# RPE, Ribulose-5-phosphate-3-epimerase, chloroplastic, Arabidopsis thaliana

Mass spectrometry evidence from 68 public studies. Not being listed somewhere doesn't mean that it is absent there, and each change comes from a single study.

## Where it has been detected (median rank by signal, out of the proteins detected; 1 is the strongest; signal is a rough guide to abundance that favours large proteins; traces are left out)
- rosette	no. 150 of 2500 (5 studies, 100 to 280)
- shoot	no. 210 of 4100 (6 studies, 38 to 400)
- whole plant	no. 310 of 4600 (5 studies, 150 to 840)
- leaf	no. 260 of 2000 (16 studies, middle half 210 to 340)
- seedling	no. 430 of 3900 (20 studies, middle half 230 to 570)
- seed	no. 490 of 4600 (2 studies, 350 to 640)
- leaf epidermis (Arabidopsis thaliana with Fusarium graminearum)	no. 730 of 3600 (1 study)
- dry seed	no. 820 of 2800 (1 study)
- leaf epidermis	no. 1000 of 3700 (1 study)
- seedling (Arabidopsis thaliana with Actinacidiphila bryophytorum)	no. 1100 of 2400 (1 study)
- seedling (Arabidopsis thaliana with Actinacidiphila cocklensis)	no. 1100 of 2400 (1 study)
- cultured cells	no. 2000 of 5100 (2 studies, 1400 to 2700)
- root	no. 2500 of 6600 (5 studies, 1500 to 4700)
- cell suspension culture	no. 2500 of 4800 (1 study)

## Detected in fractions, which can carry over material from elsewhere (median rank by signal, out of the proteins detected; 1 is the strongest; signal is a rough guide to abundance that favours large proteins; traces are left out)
- leaf, soluble fraction	no. 95 of 790 (1 study)
- leaf, ammonium sulfate fraction	no. 140 of 1300 (1 study)
- leaf apoplast, apoplastic fluid	no. 180 of 1800 (1 study)
- leaf apoplast, apoplastic fluid (Arabidopsis thaliana with Albugo laibachii)	no. 260 of 2000 (1 study)
- seed, polysomes	no. 480 of 6400 (1 study)
- leaf apoplast, apoplastic fluid (Arabidopsis thaliana with Albugo candida)	no. 320 of 2000 (1 study)
- seed, monosomes	no. 610 of 6300 (1 study)
- leaf, apoplastic fluid	no. 300 of 1300 (1 study)
- leaf, membranes	no. 530 of 2600 (1 study)
- cell suspension culture, soluble fraction	no. 1300 of 6000 (1 study)

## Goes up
- whole seedlings of Arabidopsis thaliana Col-0 grown 3 days in the dark; 24 h white light vs 0 h (etiolated): 4.4× (n=3)
- whole seedlings of Arabidopsis thaliana Col-0 grown 3 days in the dark; 48 h white light vs 0 h (etiolated): 6.8× (n=3)
- whole seedlings of Arabidopsis thaliana Col-0 grown 3 days in the dark; 72 h white light vs 0 h (etiolated): 8.1× (n=3)
- whole seedlings of Arabidopsis thaliana Col-0 grown 3 days in the dark; 96 h white light vs 0 h (etiolated): 7× (n=3)

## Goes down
- Arabidopsis thaliana suspension cell cultures; phosphate vs phosphate-starved: 1.9× (n=4)
- Arabidopsis thaliana suspension cell cultures; phosphite vs phosphate-starved: 1.8× (n=4)
- rosette leaves of hydroponically grown Arabidopsis thaliana Col-0 plants; iron deficiency vs control: 2× (n=4)
- rosette leaves of hydroponically grown Arabidopsis thaliana Col-0 plants; simultaneous copper and iron deficiency vs control: 1.6× (n=4)
- roots of 11-day-old Arabidopsis thaliana seedlings; 10 mM KNO3 vs 1 mM KNO3, in anac mutant: 2× (n=3)
- seeds of Arabidopsis thaliana Col-0; 72 h vs 48 h after imbibition: 1.7× (n=3)
- 3-day-old Arabidopsis thaliana seedlings; bpg2 mutant with heterozygous uS10c deletion vs wild type: 2.2× (n=3)
- seedlings of Arabidopsis thaliana Col-0; 150 mM NaCl for 2 days vs untreated, in Col-0: 2.3× (n=3)
- 6-day-old Arabidopsis thaliana Col-0 seedlings; lincomycin vs untreated, in Col-0: 8× (n=3)
- 6-day-old Arabidopsis thaliana gun1-102 mutant seedlings; lincomycin vs untreated, in gun1-102 mutant: 5.8× (n=3)
- shoots of 14-day-old Arabidopsis thaliana seedlings grown on MS Gelzan plates; proUBQ10::sfGFP-MfnG (OMY-producing) vs wild type: 1.9× (n=3)
- Arabidopsis thaliana Col-0 plants; nitrogen starvation vs control with nitrogen: 2× (n=4)
- Arabidopsis thaliana plants; carbon starvation vs control with carbon, in atg5 knockout: 1.6× (n=4)
- Arabidopsis thaliana plants; nitrogen starvation vs control with nitrogen, in atg5 knockout: 3.2× (n=4)
- Arabidopsis thaliana plants; carbon starvation vs control with carbon, in atg7 knockout: 1.5× (n=4); this study has 3 more such comparisons

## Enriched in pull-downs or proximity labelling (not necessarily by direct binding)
- streptavidin pull-downs of biotinylated proteins from leaves of Arabidopsis thaliana plants; Tic22-TurboID vs no TurboID, Col-0, high light: 8× (n=3)
- anti-GFP pull-downs from Arabidopsis thaliana seedlings; GFP-FREE1 pull-down vs GFP alone: quantified only in GFP-FREE1 (n=3)
- streptavidin pull-downs from Arabidopsis thaliana seedlings expressing RGA-TurboID vs streptavidin pull-downs from Arabidopsis thaliana seedlings expressing GFP-TurboID; RGA-TurboID pull-down vs GFP-TurboID control: 2.3× (n=3)
- anti-GFP pull-downs from 3-week-old Arabidopsis thaliana plants; AtMC3-GFP pull-down vs wild-type (no GFP) pull-down, both well-watered: 4.7× (n=4)